POF1B Protein POF1B in Homo sapiens

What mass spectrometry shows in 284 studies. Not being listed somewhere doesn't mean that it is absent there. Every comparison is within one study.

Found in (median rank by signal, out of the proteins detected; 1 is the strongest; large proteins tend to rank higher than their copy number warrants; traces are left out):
• organotypic epidermis	#200 of 6700 (1 study)
• naive B cells	#120 of 1800 (1 study)
• MKN45 cells	#160 of 2400 (1 study)
• epidermis of skin equivalent	#190 of 3700 (1 study)
• skin organoid epidermis	#280 of 7100 (1 study)
• epidermis	#160 of 1900 (5 studies, 38 to 930)
• small airway	#200 of 2600 (1 study)
• alveoli	#150 of 1400 (1 study)
• colon goblet cells	#350 of 6800 (1 study)
• GP2d cells	#380 of 6200 (1 study)
• colorectal cancer organoids	#380 of 6200 (3 studies, 370 to 1200)
• endometrial organoids	#160 of 1100 (1 study)
• transplanted colon organoids	#340 of 4700 (1 study)
• colorectal adenoma	#390 of 5200 (2 studies, 250 to 530)
• tubulointerstitium	#190 of 1300 (1 study)
• colon organoids	#380 of 4800 (2 studies, 280 to 480)
• LS1034 cells	#490 of 7900 (1 study)
• intestinal organoid monolayers (Homo sapiens with microbial community)	#470 of 6300 (1 study)
• epithelium overlying fibroblastic foci	#300 of 2500 (1 study)
• gingiva	#230 of 1400 (1 study)
• NCM460 cells	#230 of 1300 (1 study)
• stratum corneum	#370 of 3500 (1 study)
• intestinal epithelial cell monolayers	#480 of 5500 (1 study)
• MKN cells	#330 of 2200 (1 study)
• inner limiting membrane	#190 of 670 (1 study)
• gastric tumor stroma	#280 of 1500 (1 study)
• intracranial artery	#160 of 420 (1 study)
• skin	#330 of 1800 (15 studies, middle half 240 to 520)
• enteroids	#620 of 6300 (1 study)
• arterial media	#210 of 670 (1 study)
• pancreatic stroma	#360 of 2000 (1 study)
• KM12 cells	#670 of 6700 (1 study)
• SW1463 cells	#800 of 8600 (1 study)
• AsPC-1 cells	#550 of 4000 (3 studies, 440 to 1300)
• honeycomb cyst airway	#530 of 3500 (1 study)
• skin epidermis	#140 of 240 (1 study)
• uterine fluid	#470 of 2400 (1 study)
• pancreatic tumor epithelium	#550 of 3200 (1 study)
• glomerulus	#470 of 2300 (2 studies, 170 to 780)
• ileal surface epithelium	#320 of 1100 (1 study)
• cervix	#220 of 460 (1 study)
• NUGC-4 cells	#530 of 2300 (1 study)
• ileum	#680 of 3500 (1 study)
• esophageal epithelium	#570 of 2500 (1 study)
• ascending colon	#550 of 2300 (1 study)
• proximal colon	#470 of 1600 (1 study)
• nasal epithelium ALI culture	#790 of 4300 (1 study)
• esophagus	#630 of 2800 (6 studies, 150 to 960)
• liver metastasis	#1000 of 7000 (1 study)
• terminal ileum	#480 of 1500 (1 study)
• distal colon	#490 of 1600 (1 study)
• sputum	#550 of 1900 (2 studies, 470 to 630)
• colon mucosa	#770 of 3700 (4 studies, 610 to 1900)
• epiretinal membrane	#440 of 1200 (1 study)
• bronchial epithelial cells (Homo sapiens with Severe acute respiratory syndrome-related coronavirus)	#950 of 5400 (1 study)
• nasal epithelium ALI culture (Homo sapiens with Severe acute respiratory syndrome coronavirus 2)	#860 of 4300 (1 study)
• exocrine pancreas parenchyma	#670 of 2500 (1 study)
• gastric tumor tissue	#520 of 1500 (1 study)
• oral squamous cell carcinoma	#930 of 4600 (1 study)
• urine	#550 of 1500 (2 studies, 510 to 590)
• amniotic fluid cells	#740 of 2700 (1 study)
• gastric cancer cell lines	#1200 of 7500 (1 study)
• OE19 cells	#840 of 3200 (1 study)
• gingival crevicular fluid (Homo sapiens with microbial community)	#730 of 2500 (1 study)
• HT-29 cells	#1200 of 6800 (5 studies, 320 to 1500)
• Purkinje cells	#890 of 3400 (1 study)
• colorectal tumor	#1000 of 4700 (4 studies, 650 to 1500)
• amnion	#730 of 2100 (1 study)
• left atrial appendage	#770 of 2200 (1 study)
• B cells	#740 of 2000 (1 study)
• A549 cells (Homo sapiens with Severe acute respiratory syndrome coronavirus 2)	#1300 of 6000 (2 studies)
• bronchial epithelial cells (Homo sapiens with Severe acute respiratory syndrome coronavirus 2)	#1200 of 5400 (1 study)
• HPAF-II cells	#1000 of 3800 (2 studies, 660 to 1400)
• Caco-2 cells (Homo sapiens with Severe acute respiratory syndrome coronavirus 2)	#1200 of 5100 (4 studies, 760 to 1600)
• EBC-1 cells	#1400 of 7100 (1 study)
• colon	#1200 of 4300 (8 studies, middle half 980 to 1200)
• maternal-fetal contact region	#610 of 1200 (1 study)
• exocrine pancreas	#1400 of 5800 (2 studies, 1300 to 1400)
• aqueous humor	#590 of 1100 (3 studies, 400 to 1000)
• urothelial cells (Homo sapiens with BK polyomavirus)	#1600 of 7500 (1 study)
• bronchial epithelial cells	#1300 of 4600 (2 studies, 940 to 1600)
• skin dermal-epidermal junction	#580 of 920 (1 study)
• Calu-3 cells	#1700 of 7400 (2 studies, 1500 to 1800)
• pancreatic tumor	#1700 of 7600 (3 studies, 1500 to 1700)
• urothelial cells	#1700 of 7500 (1 study)
• Calu-3 cells (Homo sapiens with Severe acute respiratory syndrome coronavirus 2)	#1700 of 7400 (4 studies, 1500 to 2400)
• jejunal enterocytes	#1600 of 6200 (1 study)
• ABC-1 cells	#1200 of 3300 (1 study)
• HaCaT cells	#1500 of 4900 (6 studies, 760 to 2600)
• Caco-2 cells	#1600 of 5200 (5 studies, 840 to 1900)
• fibroblastic foci	#1200 of 2700 (1 study)
• pancreatic duct-like organoids	#1600 of 5200 (2 studies, 1200 to 2000)
• craniopharyngioma	#1400 of 3600 (1 study)
• monocytes	#1200 of 2300 (1 study)
• KM12L4a cells	#1800 of 5600 (1 study)
• NUGC cells	#1200 of 2200 (1 study)
• SW48 cells	#1500 of 3400 (1 study)
• SW620 cells	#2100 of 6700 (4 studies, 1300 to 3000)
• BxPC-3 cells	#1500 of 3400 (2 studies)
• SW480 and SW620 cells	#1600 of 3700 (1 study)
• KM12C cells	#2200 of 6800 (1 study)
• jejunal enteroids	#2200 of 6700 (1 study)
• melanoma	#2100 of 6100 (2 studies, 1400 to 2800)
• type 1 skeletal muscle fibers	#1200 of 1900 (1 study)
• kidney tubules	#1900 of 5000 (1 study)
• RERF-LC-KJ cells	#1600 of 3300 (1 study)
• RC-K8 cells	#2400 of 7800 (1 study)
• prostate cancer cells	#1200 of 2000 (1 study)
• type 2 skeletal muscle fibers	#1200 of 1900 (1 study)
• A549-hACE2 cells	#2300 of 6700 (1 study)
• soleus muscle	#1700 of 3600 (1 study)
• choroid plexus organoids	#2200 of 6300 (1 study)
• Capan-2 cells	#1700 of 3600 (2 studies, 1500 to 1900)
• metastatic pancreatic ductal adenocarcinoma tumor	#2300 of 7000 (1 study)
• intestine	#1300 of 2200 (1 study)
• jejunal mucosa	#2300 of 6400 (1 study)
• BT-474 cells	#2200 of 5800 (4 studies, 1900 to 2400)
• A549-hACE2 cells (Homo sapiens with Severe acute respiratory syndrome coronavirus 2)	#2400 of 6700 (1 study)
• urinary bladder	#1600 of 3100 (2 studies, 180 to 3100)
• KM12SM cells	#2500 of 6700 (1 study)
• right atrial appendage	#1900 of 3900 (1 study)
• head and neck squamous cell carcinoma tumor	#3000 of 9200 (1 study)
• imBMEP-A cells	#1800 of 3500 (1 study)
• thyroid gland	#2000 of 4000 (1 study)
• HaCaT cells (Homo sapiens with Human alphaherpesvirus 1)	#2400 of 5800 (1 study)
• DLD-1 cells	#2000 of 3800 (5 studies, 750 to 2900)
• CFPAC-1 cells	#1600 of 2300 (1 study)
• tonsil	#2300 of 5000 (1 study)
• A549 cells (Homo sapiens with Influenza A virus)	#3000 of 8600 (3 studies, 2200 to 3200)
• N/TERT-1 keratinocytes	#2700 of 6900 (1 study)
• prostate cancer organoids	#2800 of 7100 (1 study)
• patient-derived tumoroids	#2700 of 6600 (1 study)
• thoracic aorta	#2800 of 6800 (1 study)
• MCF7 and T47D cells	#2900 of 7400 (1 study)
• lung tumor	#2800 of 6800 (2 studies, 1600 to 4000)
• dental plaque (microbial community with Homo sapiens)	#1700 of 2500 (1 study)
• A549 cells	#2800 of 6500 (20 studies, middle half 2200 to 3200)
• pancreatic islets	#2400 of 4700 (3 studies, 1700 to 3100)
• keratinocytes	#2400 of 4600 (2 studies, 1400 to 3400)
• sperm	#2700 of 5600 (2 studies, 25 to 5300)
• EGI-1 cells	#2800 of 5800 (1 study)
• MIA PaCa-2 cells	#3500 of 8600 (1 study)
• MCF10A cells	#3400 of 7800 (2 studies, 1600 to 5100)
• A549 cells (Homo sapiens with Simian adenovirus Y25 with Severe acute respiratory syndrome coronavirus 2)	#3100 of 6400 (1 study)
• NCI-H292 cells	#3000 of 6000 (1 study)
• granulosa cells	#3000 of 5700 (1 study)
• AGS cells	#2800 of 5300 (3 studies, 1900 to 3500)
• placental villi	#2200 of 3200 (1 study)
• A549-ACE2 cells (Homo sapiens with Severe acute respiratory syndrome coronavirus 2)	#3100 of 6000 (2 studies, 3000 to 3200)
• intermediate monocytes	#2600 of 4100 (1 study)
• A549-ACE2 cells (Homo sapiens with Severe acute respiratory syndrome-related coronavirus)	#3000 of 5700 (1 study)
• A549-ACE2 cells	#3200 of 6000 (2 studies, 2900 to 3400)
• MCF7 cells	#3400 of 6700 (14 studies, middle half 2700 to 4100)
• T47D cells	#2900 of 4800 (1 study)
• OCI-Ly1 cells	#3700 of 7900 (1 study)
• HCCLM3 cells	#3200 of 5800 (1 study)
• tumor	#3400 of 6200 (1 study)
• heart left ventricle	#3200 of 5500 (1 study)
• NCI-H660 cells	#4200 of 9500 (1 study)
• pancreatic stellate cells	#2900 of 4200 (1 study)
• substantia nigra	#3200 of 5200 (1 study)
• BT-549 cells	#3100 of 4800 (1 study)
• PC-3 cells	#3600 of 6400 (3 studies, 790 to 4300)
• myocardium	#3600 of 6000 (1 study)
• NCI-H1568 cells	#4000 of 7200 (1 study)
• right atrium	#3500 of 5200 (1 study)
• A549 cells (Homo sapiens with Influenza B virus)	#3500 of 5300 (1 study)
• SU.86.86 cells	#4400 of 7900 (1 study)
• iPSC-derived endothelial cells	#4200 of 6700 (1 study)
• Ramos cells	#4300 of 6800 (1 study)
• H460 cells	#4200 of 6500 (1 study)
• A431 cells	#4800 of 8000 (2 studies, 4400 to 5200)
• HMy2.C1R cells	#4800 of 7700 (1 study)
• cultured cancer cells	#5000 of 8300 (1 study)
• cardiac organoids	#4500 of 6600 (1 study)
• breast	#5000 of 7300 (1 study)
• H441 cells	#5100 of 7600 (1 study)
• induced pluripotent stem cells	#5100 of 7300 (1 study)

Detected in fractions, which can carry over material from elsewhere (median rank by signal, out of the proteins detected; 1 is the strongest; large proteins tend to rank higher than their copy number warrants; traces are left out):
• skin, soluble ECM extract	#62 of 700 (1 study)
• Caco-2 cells, membranes	#190 of 2600 (1 study)
• colorectal cancer organoids, culture medium	#270 of 3700 (1 study)
• K562 cells, SMA-resistant membranes	#160 of 710 (1 study)
• NALM-6 cells, SMA-resistant membranes	#160 of 580 (1 study)
• skin, amyloid fibril extract	#290 of 1900 (1 study)
• MCF7 cells, extracellular vesicles	#380 of 2600 (1 study)
• Jurkat cells, SMA-resistant membranes	#320 of 1500 (1 study)
• plasma cells, cell surface	#660 of 3500 (1 study)
• A549 cells, late endosomes (Homo sapiens with Influenza A virus)	#1100 of 7200 (1 study)
• A549 cells, early endosomes (Homo sapiens with Influenza A virus)	#1200 of 7400 (1 study)
• LS1034 cells, culture medium	#1500 of 5700 (1 study)

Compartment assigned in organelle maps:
• mitochondrion (UniProt gives cell junction and tight junction)	NCI-H2009 cells
• cytosol (UniProt gives cell junction and tight junction)	A549 cells

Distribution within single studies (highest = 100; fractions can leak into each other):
• large intestine cancer cell lines 100, stomach cancer cell lines 94, pancreas cancer cell lines 25, biliary tract cancer cell lines 22, down to autonomic ganglia cancer cell lines 6
• HCC70 cells 100, LCC2 cells 82, MCF7 cells 54, SK-BR-3 cells 37, down to BT-549 cells 21
• HCC38 cells 100, HCC1419 cells 73, MCF7 cells 72, T47D cells 32, down to MDA-MB-157 cells 17
• HT-29 cells 100, induced pluripotent stem cells 8, RKO cells 6
• MOLT-16 cells 100, TANOUE cells 95, CCRF-CEM cells 84, P12-ICHIKAWA cells 82, down to 380 cells 7
• Caco-2 cells membranes 100
• MKN cells 100, NUGC cells 15, HFE cells 3
• HuH-1 cells 100, PLC/PRF/5 cells 57, HuH-6 cells 3, HepG2 cells 1, down to HLF cells 1
• AsPC-1 cells 100, HPAC cells 10, Panc 10.05 cells 4
• HuH-1 cells 100, PLC/PRF/5 cells 56, Huh-6 cells 3, HepG2 cells 1, down to HLF cells 1
• fractions of neural stem cells: nucleus 100, whole 36, cytosol 20
• fractions of MDA-MB-231 cells: large extracellular vesicles 100, motile vesicles 24, blebbisomes 18, small extracellular vesicles 10

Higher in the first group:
• gefitinib (48 h) vs untreated, both with control siRNA, in human A431 epidermoid carcinoma cells: 1.3x (n=3)
• RTCB knockout vs non-targeting control, both pre-treated with interferon alpha, in human A549 lung adenocarcinoma cells pre-treated with interferon alpha: quantified only in RTCB KO (n=4)
• differentiated cells vs stem cells, in differentiated epithelial cells of human colon organoids grown in vitro vs stem cells of human colon organoids grown in vitro: 1.6x (n=3)
• IKKα knockout vs wild type, in human colorectal cancer patient-derived organoid cells: 1.6x (n=3)
• neoplastic parenchyma vs histologically healthy acinar parenchyma, in microdissected parenchymal regions of pancreas from pancreatic ductal adenocarcinoma patients: 3.1x (n=9)
• 25 µM mitragynine (24 h) vs DMSO vehicle, in human HT-29 colorectal adenocarcinoma cells: 1.7x (n=5)
• 50 µM mitragynine (24 h) vs DMSO vehicle, in human HT-29 colorectal adenocarcinoma cells: 1.9x (n=5)
• replicative senescent vs proliferative, in NP-40-insoluble fraction of human IMR90 lung fibroblasts: 2.3x (n=4)
• pro-fibrotic conditions (no bFGF, higher seeding density) vs control (bFGF), in decellularized extracellular matrix deposited by iPSC-derived cardiac fibroblasts: 3.3x (n=3)
• day 17 of differentiation vs day 0, in human induced pluripotent stem cells differentiated into keratinocytes in culture: 3.3x (n=5)
• basal-out suspension culture vs Matrigel culture, both in differentiation medium for 6 days, in human jejunal enteroids derived from adult stem cells: 2.4x (n=4)
• apical-out suspension culture vs Matrigel culture, both in differentiation medium for 6 days, in human jejunal enteroids derived from adult stem cells: 1.5x (n=4)
• lung tumor vs normal tumor-adjacent tissue, in lung tissue of non-small cell lung cancer patients: 2.7x (n=25)
• 10 nM crenolanib plus 50 nM HPI-1 vs DMSO control, in extracellular vesicles secreted by human MOLM-14 acute myeloid leukemia cells: 1.5x (n=3)
• day 59 duct-like organoids vs day 13 pancreatic progenitors, in pancreatic cells differentiated in vitro from human embryonic stem cell line HUES8: 15x (n=3)
• oxaliplatin vs untreated, both with OGT knockdown, in human SW620 colorectal cancer cells: 3.5x (n=3)
• SW620 vs SW480 cells, in human SW620 colorectal adenocarcinoma cells vs human SW480 colorectal adenocarcinoma cells: 1.7x (n=3)

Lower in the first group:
• PeS-9 (4 µM, 48 h) vs DMSO vehicle, in human 22Rv1 prostate cancer cells: 2.2x (n=3)
• NS1 G184R vs NS1 G184 virus (dsRNA-binding mutant, F103/M106 background), in human A549 cells: 1.6x (n=6)
• ulcerative colitis affected area vs control, in ascending colon biopsies from pediatric patients: 1.9x (n=30)
• RS-35d (20 µM, 24 h) vs DMSO vehicle, in human BxPC-3 pancreatic ductal adenocarcinoma cells: 2.1x (n=3)
• invasive carcinoma vs FOXJ1-negative epithelium, in laser-microdissected epithelial cells from human fallopian tube lesions and high-grade serous carcinoma: 2.5x (n=6)
• gefitinib-resistant HCC827/GR vs parental HCC827, in human HCC827 lung adenocarcinoma cells: quantified only in HCC827 parental (n=3)
• day 7 vs day 0 of differentiation, in human imBMEP-A immortalized bone marrow erythroid progenitor cells: 9.1x (n=8)
• lesional psoriasis skin vs healthy control skin, in laser-microdissected inner epidermis (excluding stratum corneum) of human skin biopsies: 2.2x (n=8)
• FGF4 (24 h) vs control, in human MCF-7 breast cancer cells: 1.9x (n=3)
• long-term estrogen-deprived (LTED) vs parental, both serum-starved and unstimulated, in human MCF7 breast cancer cells: 9.1x (n=3)
• tamoxifen-resistant (TAMR) vs parental, both serum-starved and unstimulated, in human MCF7 breast cancer cells: 11x (n=3)
• long-term estrogen-deprived (LTED) cells in their own estrogen-free medium vs parental cells in normal medium, in human MCF7 breast cancer cells: 8.3x (n=3)
• tamoxifen-resistant (TAMR) cells with 4-hydroxytamoxifen vs parental cells in normal medium, in human MCF7 breast cancer cells: 12x (n=3)
• long-term estrogen deprivation vs parental regular medium, in human MCF7 breast cancer cells: 8.6x (n=3)
• PC3 prostate cancer cells vs benign RWPE-1 cells, both in MEM, in human PC3 prostate cancer cells vs human RWPE-1 benign prostate epithelial cells: quantified only in RWPE-1 MEM (n=3)
• KSFM vs MEM culture medium in RWPE-1 cells, in human RWPE-1 benign prostate epithelial cells: 2.3x (n=3)
• 0.22 um filtration vs non-processed, in stimulated whole saliva pooled from healthy adult volunteers: quantified only in Non-processed (n=3)
• 10-fold excess cysteine vs complete medium (24 h), in human SKBR3 cells: 1.6x (n=3)

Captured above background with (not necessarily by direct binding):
• CD9-TurboID vs cytosolic TurboID, 30 min biotin, in streptavidin pull-downs of biotinylated proteins from CD9-knockout human A549 lung epithelial cells: 13x (n=3)
• CD9-TurboID vs cytosolic TurboID, 60 min biotin, in streptavidin pull-downs of biotinylated proteins from CD9-knockout human A549 lung epithelial cells: 11x (n=3)
• CD9-TurboID vs cytosolic TurboID, 240 min biotin, in streptavidin pull-downs of biotinylated proteins from CD9-knockout human A549 lung epithelial cells: 22x (n=3)
• FICD-FLAG pull-down vs untagged FICD control, in anti-FLAG pull-downs from human HEK293T cells co-expressing FICD and PLD3: 2.8x (n=3)
• Flag-VHL pull-down vs control pull-down, in anti-FLAG pull-downs from human RCC4 cells: quantified only in Flag-VHL (n=3)

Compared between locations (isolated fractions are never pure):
• immune-enriched vs tumor-enriched cellular neighborhood, in archival FFPE triple-negative breast cancer tissue, laser-microdissected cellular neighborhoods: 4.3x higher (n=4)
• nucleus vs cytosol, resting cells, in Homo sapiens CD4+ T cells: 3.6x higher (n=3)
• cultured fibroblasts vs cultured keratinocytes, in Homo sapiens: quantified only in keratinocytes (n=5)
• heavy EVs vs small EVs, in conditioned medium of human DiFi colorectal cancer cells grown in a 3D hollow-fiber bioreactor: quantified only in Small EVs (n=4)
• non-vesicular fraction vs small EVs, in conditioned medium of human DiFi colorectal cancer cells grown in a 3D hollow-fiber bioreactor: quantified only in Small EVs (n=4)
• fibroblastic foci vs IPF alveoli, in laser-capture microdissected formalin-fixed lung tissue from humans: 4.2x lower (n=12)
• HT-29 cells vs iPSCs, in Homo sapiens: 11x higher (n=3)
• extracellular vesicle fraction vs soluble factor fraction, in serum-free conditioned medium of human MRC5 lung fibroblasts: quantified only in EV fraction (n=5)
• nucleus vs whole cell input, in human neural stem cells: 2.3x higher (n=4)
• nucleus vs cytosol, in human neural stem cells: 4.4x higher (n=4)
• ductal organoids vs exocrine tissue, in Homo sapiens: 2.8x higher (n=2)
• islets vs exocrine tissue, non-pregnant, in Homo sapiens: 3.3x lower (n=6)
• stroma vs tumor epithelium, in Homo sapiens: 10x lower (n=15)
• PC3 vs 22RV1 cells, both vehicle controls in full medium, in Homo sapiens: 16x lower (n=2)

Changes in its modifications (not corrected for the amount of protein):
• S123 phosphorylation (Q8WVV4): FGF4 (1 h) vs untreated, in human MCF-7 breast cancer cells: 2.3x higher (n=3)
• S123 phosphorylation (Q8WVV4): cisplatin for 24 h vs untreated, V5-CT45 cells, in human OVCAR5 ovarian cancer cells: 2.1x lower (n=4)
• S495 phosphorylation (Q8WVV4): 10% serum (10 min) vs untreated, in human DLD-1 cells: 11x higher (n=4)
• S495 phosphorylation (Q8WVV4): 10% serum (10 min) vs untreated, in human HaCaT cells: 4x higher (n=4)
• S56 phosphorylation (Q8WVV4): PIM3 overexpression vs control, in human liver cancer cells: 2.8x higher (n=3)
• S76 phosphorylation (Q8WVV4): 10% serum (10 min) vs untreated, in human BT-474 cells: 2x higher (n=4)
• S76 phosphorylation (Q8WVV4): 10% serum (10 min) vs untreated, in human DLD-1 cells: 2.8x higher (n=4)
• S83 phosphorylation (Q8WVV4): 10% serum (10 min) vs untreated, in human HaCaT cells: 250x lower (n=4)
• S98 phosphorylation (Q8WVV4): 10% serum (10 min) vs untreated, in human BT-474 cells: 2x higher (n=4)
• S98 phosphorylation (Q8WVV4): 10% serum (10 min) vs untreated, in human DLD-1 cells: 1.5x higher (n=4)
• S98 phosphorylation (Q8WVV4): EGF 5 nM (10 min) vs unstimulated in parental cells, in human MCF7 breast cancer cells: 5.4x higher (n=3)
• Y532 phosphotyrosine (Q8WVV4): ETC-159 (56 h) vs vehicle, in orthotopic xenograft tumours of human HPAF-II pancreatic cancer cells in NSG mice: 1.6x higher (n=5)